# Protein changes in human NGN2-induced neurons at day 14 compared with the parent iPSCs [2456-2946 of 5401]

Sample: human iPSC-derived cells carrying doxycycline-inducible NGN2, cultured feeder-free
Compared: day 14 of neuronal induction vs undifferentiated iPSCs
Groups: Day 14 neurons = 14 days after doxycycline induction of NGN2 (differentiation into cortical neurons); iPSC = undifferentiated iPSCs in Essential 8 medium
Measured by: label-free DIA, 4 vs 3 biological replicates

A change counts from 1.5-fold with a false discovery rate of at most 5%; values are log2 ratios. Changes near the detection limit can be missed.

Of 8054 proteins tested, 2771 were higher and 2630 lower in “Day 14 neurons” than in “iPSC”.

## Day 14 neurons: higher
RTN3: +1.7, 4/4 agree; SARS1: +1.7, 4/4 agree; CRABP1: +1.7, 4/4 agree; ETFA: +1.7, 4/4 agree; SCYL3: +1.7, 4/4 agree; TAB3: +1.7, 4/4 agree; BNIP3L: +1.7, 4/4 agree; ACADSB: +1.7, 4/4 agree; FKBP9: +1.7, 4/4 agree; OSBPL2: +1.7, 4/4 agree; ULBP3: +1.7, 4/4 agree; PNPO: +1.7, 4/4 agree; LRRC57: +1.7, 4/4 agree; TMEM68: +1.7, 4/4 agree; SYVN1: +1.7, 4/4 agree; PTMS: +1.7, 4/4 agree; SLC39A6: +1.7, 4/4 agree; BPHL: +1.7, 4/4 agree; ASMTL: +1.7, 4/4 agree; PDK1: +1.7, 4/4 agree; DOCK4: +1.7, 4/4 agree; PPP6R2: +1.7, 4/4 agree; PRDM2: +1.7, 4/4 agree; CCDC127: +1.7, 4/4 agree; DLGAP4: +1.7, 4/4 agree; DPY19L1: +1.7, 4/4 agree.
KIAA0930: +1.7, 4/4 agree; DEPDC1B: +1.7, 3/3 agree; FAM131B: +1.7, 4/4 agree; PARP4: +1.7, 4/4 agree; RALGAPA1: +1.7, 4/4 agree; RABGAP1: +1.7, 4/4 agree; STK25: +1.7, 4/4 agree; ETFDH: +1.7, 4/4 agree; PHPT1: +1.7, 4/4 agree; RASA1: +1.7, 4/4 agree; MICALL1: +1.7, 4/4 agree; RAB6A: +1.7, 4/4 agree; MSRA: +1.7, 4/4 agree; DNM3: +1.7, 4/4 agree; MAP4K4: +1.7, 4/4 agree; PC: +1.7, 4/4 agree; RPS6KA5: +1.7, 4/4 agree; BBS2: +1.7, 4/4 agree; MT-CO3: +1.7, 4/4 agree; TRAF6: +1.7, 4/4 agree; PRUNE2: +1.7, 4/4 agree; GMIP: +1.7, 4/4 agree; TMEM63B: +1.7, 4/4 agree; AGRN: +1.7, 4/4 agree; GATD1: +1.6, 4/4 agree; P4HTM: +1.6, 4/4 agree.
LMO1/LMO3: +1.6, 4/4 agree; FBXL4: +1.6, 4/4 agree; ZZEF1: +1.6, 4/4 agree; SCAMP1: +1.6, 4/4 agree; BLVRA: +1.6, 4/4 agree; UBE2L6: +1.6, 4/4 agree; C2CD4C: +1.6, 4/4 agree; EIF5A2: +1.6, 3/3 agree; FAM110B: +1.6, 4/4 agree; IL1RAP: +1.6, 3/3 agree; CAPN2: +1.6, 4/4 agree; C8orf82: +1.6, 4/4 agree; SH3GLB1: +1.6, 4/4 agree; NCOA6: +1.6, 4/4 agree; LPIN1: +1.6, 4/4 agree; NAGK: +1.6, 4/4 agree; LANCL1: +1.6, 4/4 agree; DMAC2L: +1.6, 4/4 agree; CRISPLD1: +1.6, 4/4 agree; RASGRP2: +1.6, 4/4 agree; SBF2: +1.6, 4/4 agree; PHF1: +1.6, 4/4 agree; PGM2L1: +1.6, 4/4 agree; NIPSNAP1: +1.6, 4/4 agree; PIGX: +1.6, 4/4 agree; HOOK3: +1.6, 4/4 agree.
HACD3: +1.6, 4/4 agree; DGUOK: +1.6, 4/4 agree; TAOK2: +1.6, 4/4 agree; AGPAT1: +1.6, 4/4 agree; STMN2: +1.6, 4/4 agree; BCS1L: +1.6, 4/4 agree; TBCK: +1.6, 4/4 agree; CARS2: +1.6, 4/4 agree; FHIP2A: +1.6, 4/4 agree; LRCH1: +1.6, 4/4 agree; PPP3CB: +1.6, 4/4 agree; JAM3: +1.6, 4/4 agree; CCDC90B: +1.6, 4/4 agree; ATP6V1A: +1.6, 4/4 agree; TMEM177: +1.6, 4/4 agree; RPTOR: +1.6, 4/4 agree; PXYLP1: +1.6, 4/4 agree; C5orf24: +1.6, 4/4 agree; SLC5A3: +1.6, 4/4 agree; SNX19: +1.6, 4/4 agree; KIF2A: +1.6, 4/4 agree; ACADVL: +1.6, 4/4 agree; FAHD1: +1.6, 4/4 agree; ACP2: +1.6, 4/4 agree; IDH3G: +1.6, 4/4 agree; GNB2: +1.6, 4/4 agree.
ARHGEF12: +1.6, 4/4 agree; CEP41: +1.6, 4/4 agree; TMEM260: +1.6, 4/4 agree; DIP2A: +1.6, 4/4 agree; ATP6V1E1: +1.6, 4/4 agree; MTRF1L: +1.6, 4/4 agree; APPL2: +1.6, 4/4 agree; SLC41A3: +1.6, 4/4 agree; TRAPPC10: +1.6, 4/4 agree; SAMD8: +1.6, 4/4 agree; SLC25A11: +1.6, 4/4 agree; ACO2: +1.6, 4/4 agree; SLC9A6: +1.6, 4/4 agree; CMPK1: +1.6, 4/4 agree; CHST11: +1.6, 3/3 agree; DCBLD2: +1.6, 4/4 agree; CXADR: +1.6, 4/4 agree; CCNY: +1.6, 4/4 agree; SMYD3: +1.6, 4/4 agree; GPC1: +1.6, 4/4 agree; NATD1: +1.6, 4/4 agree; USP27X: +1.6, 4/4 agree; FMC1: +1.6, 4/4 agree; ENC1: +1.6, 4/4 agree; PNMA1: +1.6, 4/4 agree; RAB2A: +1.5, 4/4 agree.
RHOT1: +1.5, 4/4 agree; TTC5: +1.5, 4/4 agree; RAPGEF1: +1.5, 4/4 agree; CRBN: +1.5, 4/4 agree; CLN3: +1.5, 4/4 agree; NUDT19: +1.5, 4/4 agree; ZNF579: +1.5, 4/4 agree; SLC25A12: +1.5, 4/4 agree; RAPGEF2: +1.5, 4/4 agree; ALDH4A1: +1.5, 4/4 agree; CALM1/CALM2/CALM3: +1.5, 4/4 agree; VLDLR: +1.5, 4/4 agree; VPS8: +1.5, 4/4 agree; MYEF2: +1.5, 4/4 agree; NAPG: +1.5, 4/4 agree; AK3: +1.5, 4/4 agree; PCDHGC4: +1.5, 4/4 agree; NDFIP2: +1.5, 4/4 agree; PPT2: +1.5, 4/4 agree; MT-ND1: +1.5, 4/4 agree; CD59: +1.5, 4/4 agree; NLGN1: +1.5, 4/4 agree; FTL: +1.5, 4/4 agree; GLCCI1: +1.5, 4/4 agree; SZT2: +1.5, 4/4 agree; UBXN6: +1.5, 4/4 agree.
DCTN5: +1.5, 4/4 agree; ADGRL1: +1.5, 4/4 agree; SLC12A2: +1.5, 4/4 agree; PRDX2: +1.5, 4/4 agree; FABP3: +1.5, 4/4 agree; FIG4: +1.5, 4/4 agree; NDUFB5: +1.5, 4/4 agree; FXR2: +1.5, 4/4 agree; PCIF1: +1.5, 4/4 agree; FUT8: +1.5, 4/4 agree; GABRA3: +1.5, 4/4 agree; RAB33B: +1.5, 4/4 agree; SUN1: +1.5, 4/4 agree; UBTD2: +1.5, 4/4 agree; RABGEF1: +1.5, 4/4 agree; MAPK7: +1.5, 4/4 agree; TMEM201: +1.5, 4/4 agree; ACTA2: +1.5, 4/4 agree; KBTBD6: +1.5, 4/4 agree; STARD3NL: +1.5, 4/4 agree; FAM83B: +1.5, 2/2 agree; PI4KA: +1.5, 4/4 agree; LGALSL: +1.5, 4/4 agree; SLC7A11: +1.5, 4/4 agree; ME1: +1.5, 4/4 agree; PCBD2: +1.5, 4/4 agree.
COTL1: +1.5, 4/4 agree; SEPTIN6: +1.5, 4/4 agree; DOP1B: +1.5, 4/4 agree; PRKAG2: +1.5, 4/4 agree; NDUFB7: +1.5, 4/4 agree; NPR2: +1.5, 4/4 agree; ETFB: +1.5, 4/4 agree; DPF1: +1.5, 4/4 agree; GBE1: +1.5, 4/4 agree; SUCLA2: +1.5, 4/4 agree; WDR19: +1.5, 4/4 agree; MEAK7: +1.5, 4/4 agree; CEP250: +1.5, 3/3 agree; ZDHHC21: +1.5, 4/4 agree; PTEN: +1.5, 4/4 agree; ALG9: +1.5, 4/4 agree; DOP1A: +1.5, 4/4 agree; TSC1: +1.5, 4/4 agree; MSI1: +1.5, 4/4 agree; HDGFL3: +1.5, 4/4 agree; DES: +1.5, 4/4 agree; PPP1R37: +1.5, 4/4 agree; DEF8: +1.5, 4/4 agree; TMEM94: +1.5, 4/4 agree; BCL2L1: +1.5, 4/4 agree; GYS1: +1.5, 4/4 agree.
CDC42BPB: +1.5, 4/4 agree; SERPINB9: +1.5, 4/4 agree; OXCT1: +1.5, 4/4 agree; PPP1R21: +1.5, 4/4 agree; ACTR10: +1.5, 4/4 agree; TBPL1: +1.5, 4/4 agree; GALNS: +1.5, 4/4 agree; NIPSNAP2: +1.5, 4/4 agree; STK39: +1.5, 4/4 agree; GRIPAP1: +1.5, 4/4 agree; HK1: +1.5, 4/4 agree; VWA5A: +1.5, 4/4 agree; ZFTRAF1: +1.5, 4/4 agree; LRRTM4: +1.5, 4/4 agree; NDUFS7: +1.5, 4/4 agree; RABIF: +1.5, 4/4 agree; DCUN1D3: +1.5, 4/4 agree; ANKFY1: +1.5, 4/4 agree; CACNA2D2: +1.5, 4/4 agree; SH3BP5L: +1.5, 4/4 agree; PPP2R2D: +1.5, 4/4 agree; AFG1L: +1.4, 3/3 agree; NAT14: +1.4, 4/4 agree; PTPRG: +1.4, 4/4 agree; TERF2IP: +1.4, 4/4 agree; SEL1L: +1.4, 4/4 agree.
ERLEC1: +1.4, 4/4 agree; COQ7: +1.4, 4/4 agree; VANGL2: +1.4, 4/4 agree; CDH2: +1.4, 4/4 agree; HEMK2: +1.4, 3/3 agree; NDUFA12: +1.4, 4/4 agree; ADGRL2: +1.4, 4/4 agree; BLVRB: +1.4, 4/4 agree; GPR107: +1.4, 4/4 agree; MYO5C: +1.4, 2/2 agree; DOCK7: +1.4, 4/4 agree.

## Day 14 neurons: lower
ZNF622: -1.4, 4/4 agree; ORC2: -1.4, 4/4 agree; SMN1: -1.4, 4/4 agree; TEAD1: -1.4, 4/4 agree; SWAP70: -1.4, 4/4 agree; ATP6V0A2: -1.4, 4/4 agree; USP10: -1.4, 4/4 agree; NPM1: -1.4, 4/4 agree; CEBPZ: -1.4, 4/4 agree; RPLP2: -1.4, 4/4 agree; ZFC3H1: -1.4, 4/4 agree; MED15: -1.4, 4/4 agree; POLR2H: -1.4, 4/4 agree; NSRP1: -1.4, 4/4 agree.
STAU1: -1.4, 4/4 agree; METAP2: -1.4, 4/4 agree; PLOD3: -1.4, 4/4 agree; NOL8: -1.4, 4/4 agree; UBR7: -1.4, 4/4 agree; CLUH: -1.4, 4/4 agree; RBBP4: -1.4, 4/4 agree; SORBS2: -1.4, 4/4 agree; BCAM: -1.4, 4/4 agree; JUP: -1.4, 4/4 agree; RPS10: -1.4, 4/4 agree; XYLT2: -1.4, 4/4 agree; PPAT: -1.4, 4/4 agree; SET: -1.4, 4/4 agree.
DCAF13: -1.4, 4/4 agree; MNAT1: -1.4, 4/4 agree; HLA-A: -1.4, 4/4 agree; MAZ: -1.4, 4/4 agree; ZC3H11A: -1.4, 4/4 agree; ECE1: -1.4, 4/4 agree; EXOSC4: -1.4, 4/4 agree; SLC27A3: -1.4, 4/4 agree; HEATR1: -1.4, 4/4 agree; RMI2: -1.4, 3/3 agree; SDE2: -1.4, 4/4 agree; TASOR2: -1.4, 4/4 agree; HAUS8: -1.4, 4/4 agree; BRD8: -1.4, 4/4 agree.
HLA-C: -1.4, 3/3 agree; ABT1: -1.4, 4/4 agree; CECR2: -1.4, 4/4 agree; DPF2: -1.4, 4/4 agree; SMC4: -1.4, 4/4 agree; TACC1: -1.4, 4/4 agree; SHROOM2: -1.4, 4/4 agree; METTL5: -1.4, 4/4 agree; SAP30BP: -1.4, 4/4 agree; P4HA1: -1.4, 4/4 agree; CAD: -1.4, 4/4 agree; PAICS: -1.4, 4/4 agree; TOP3A: -1.4, 4/4 agree; BYSL: -1.4, 4/4 agree.
ACO1: -1.4, 4/4 agree; TSEN54: -1.4, 4/4 agree; ZRANB2: -1.4, 4/4 agree; SAFB2: -1.4, 4/4 agree; DAPK3: -1.4, 3/3 agree; DNAJC1: -1.4, 4/4 agree; UBE2G1: -1.4, 4/4 agree; ZBTB2: -1.4, 4/4 agree; RPLP0: -1.4, 4/4 agree; RRM1: -1.4, 4/4 agree; GNL2: -1.4, 4/4 agree; BUD13: -1.4, 4/4 agree; EP300: -1.4, 4/4 agree; HAUS6: -1.4, 4/4 agree.
POLRMT: -1.4, 4/4 agree; MPHOSPH6: -1.4, 4/4 agree; PRODH: -1.4, 4/4 agree; CEP78: -1.4, 4/4 agree; TEX30: -1.4, 4/4 agree; RPL31: -1.4, 4/4 agree; HTATIP2: -1.4, 4/4 agree; GRAMD1A: -1.4, 4/4 agree; CTNNA1: -1.4, 4/4 agree; AAAS: -1.4, 4/4 agree; CBX3: -1.4, 4/4 agree; CLINT1: -1.4, 4/4 agree; PUM3: -1.4, 4/4 agree; TBC1D4: -1.4, 4/4 agree.
TCEA1: -1.4, 4/4 agree; CUL4A: -1.4, 4/4 agree; METTL2A: -1.4, 4/4 agree; NTMT1: -1.4, 4/4 agree; BAK1: -1.4, 4/4 agree; ACY1: -1.4, 4/4 agree; NTHL1: -1.4, 4/4 agree; RPL10A: -1.4, 4/4 agree; GXYLT1: -1.4, 4/4 agree; SETD2: -1.4, 4/4 agree; DIS3L: -1.4, 4/4 agree; CDC73: -1.4, 4/4 agree; TMA16: -1.4, 4/4 agree; CTDSPL2: -1.4, 4/4 agree.
USP3: -1.4, 4/4 agree; TPM2: -1.4, 4/4 agree; PPCDC: -1.4, 4/4 agree; PQBP1: -1.4, 4/4 agree; IQGAP3: -1.4, 2/2 agree; RBBP7: -1.3, 4/4 agree; MALSU1: -1.3, 4/4 agree; SS18: -1.3, 4/4 agree; PPP1R10: -1.3, 4/4 agree; CEP192: -1.3, 4/4 agree; SEC14L1: -1.3, 4/4 agree; RRP1: -1.3, 4/4 agree; NRDC: -1.3, 4/4 agree; SMAP: -1.3, 4/4 agree.
WDR89: -1.3, 4/4 agree; PRKD3: -1.3, 4/4 agree; ENPP1: -1.3, 4/4 agree; PLTP: -1.3, 4/4 agree; TRIOBP: -1.3, 4/4 agree; CLNS1A: -1.3, 4/4 agree; SFRP2: -1.3, 4/4 agree; ANXA4: -1.3, 4/4 agree; BRD4: -1.3, 4/4 agree; SF3A1: -1.3, 4/4 agree; CCDC88C: -1.3, 4/4 agree; PUS7L: -1.3, 3/3 agree; EEF2: -1.3, 4/4 agree; ATL3: -1.3, 4/4 agree.
SYAP1: -1.3, 4/4 agree; EIF3B: -1.3, 4/4 agree; SUZ12: -1.3, 4/4 agree; ISG15: -1.3, 4/4 agree; PWWP2A: -1.3, 4/4 agree; KANSL1: -1.3, 4/4 agree; TCTN3: -1.3, 4/4 agree; AGGF1: -1.3, 3/3 agree; ZC3H14: -1.3, 4/4 agree; RBM34: -1.3, 4/4 agree; RNF2: -1.3, 4/4 agree; EDF1: -1.3, 4/4 agree; IBTK: -1.3, 3/3 agree; MYO1E: -1.3, 4/4 agree.
ZFYVE21: -1.3, 4/4 agree; TMA7: -1.3, 3/3 agree; SLC39A1: -1.3, 3/3 agree; ZNF646: -1.3, 3/3 agree; KIN: -1.3, 4/4 agree; NUDT1: -1.3, 4/4 agree; AACS: -1.3, 4/4 agree; CWF19L1: -1.3, 4/4 agree; LRPAP1: -1.3, 4/4 agree; TMEM165: -1.3, 4/4 agree; MRPL52: -1.3, 4/4 agree; WDR76: -1.3, 2/2 agree; RFC2: -1.3, 4/4 agree; PRR12: -1.3, 4/4 agree.
TAF7: -1.3, 4/4 agree; PSME3IP1: -1.3, 4/4 agree; AK4: -1.3, 4/4 agree; HMGCS1: -1.3, 4/4 agree; UTP20: -1.3, 4/4 agree; POLR1A: -1.3, 4/4 agree; PTPN2: -1.3, 4/4 agree; EDRF1: -1.3, 4/4 agree; ASF1A: -1.3, 4/4 agree; SLC44A1: -1.3, 4/4 agree; RSU1: -1.3, 4/4 agree; UBR5: -1.3, 4/4 agree; UTP15: -1.3, 4/4 agree; PRKCD: -1.3, 4/4 agree.
CWC15: -1.3, 4/4 agree; SF3B5: -1.3, 4/4 agree; PCNP: -1.3, 4/4 agree; GOLM1: -1.3, 4/4 agree; LRATD2: -1.3, 2/2 agree; FNDC3B: -1.3, 4/4 agree; ANTXR1: -1.3, 4/4 agree; C8orf33: -1.3, 4/4 agree; POM121: -1.3, 4/4 agree; TTC1: -1.3, 4/4 agree; IDE: -1.3, 4/4 agree; USP6NL: -1.3, 3/3 agree; TPR: -1.3, 4/4 agree; NAA50: -1.3, 4/4 agree.
MMTAG2: -1.3, 4/4 agree; CASP7: -1.3, 4/4 agree; TSEN2: -1.3, 4/4 agree; GALM: -1.3, 4/4 agree; NEDD1: -1.3, 4/4 agree; FPGS: -1.3, 2/2 agree; ATG4C: -1.3, 4/4 agree; FZD2: -1.3, 4/4 agree; FUS: -1.3, 4/4 agree; SF3B2: -1.3, 4/4 agree; KCTD3: -1.3, 3/3 agree; PDCL3: -1.3, 4/4 agree; NUCKS1: -1.3, 4/4 agree; SLTM: -1.3, 4/4 agree.
GPN1: -1.3, 4/4 agree; KRT19: -1.3, 4/4 agree; KDM2B: -1.3, 4/4 agree; EEF1D: -1.3, 4/4 agree; TRIR: -1.3, 4/4 agree; FMNL3: -1.3, 4/4 agree; FASTKD2: -1.3, 4/4 agree; USP25: -1.3, 4/4 agree; GCHFR: -1.3, 4/4 agree; GTF2E1: -1.3, 4/4 agree; MGME1: -1.3, 4/4 agree; EXOSC3: -1.3, 4/4 agree; ZNF146: -1.3, 4/4 agree; RXRA: -1.3, 4/4 agree.
CWC22: -1.3, 4/4 agree; RFC4: -1.3, 4/4 agree; GEMIN2: -1.3, 4/4 agree; CCDC25: -1.3, 4/4 agree; CCDC124: -1.3, 4/4 agree; ATP13A3: -1.3, 4/4 agree; CASC3: -1.3, 4/4 agree; ANKRD40: -1.3, 4/4 agree; FAM136A: -1.3, 4/4 agree; KIF27: -1.3, 3/3 agree; RIPK1: -1.3, 4/4 agree; RPL7L1: -1.3, 4/4 agree; EIF4H: -1.3, 4/4 agree; TP53: -1.3, 4/4 agree.
UTP4: -1.3, 4/4 agree; WDR3: -1.3, 4/4 agree; UCK2: -1.3, 4/4 agree; METTL21A: -1.3, 4/4 agree; SMC2: -1.3, 4/4 agree; HSPBP1: -1.3, 4/4 agree; TXNDC12: -1.3, 4/4 agree; ENY2: -1.3, 4/4 agree; MAP3K4: -1.3, 4/4 agree; LAMB1: -1.3, 4/4 agree; PALS2: -1.3, 4/4 agree; CDC42EP3: -1.3, 2/2 agree; MLLT10: -1.3, 3/3 agree; PGAP6: -1.3, 4/4 agree.
WDR75: -1.3, 4/4 agree; RTF2: -1.3, 4/4 agree; ORC3: -1.3, 4/4 agree; MTM1: -1.3, 4/4 agree; HSD11B2: -1.3, 4/4 agree; PCGF6: -1.3, 4/4 agree; AAMP: -1.3, 4/4 agree; PLS3: -1.3, 4/4 agree.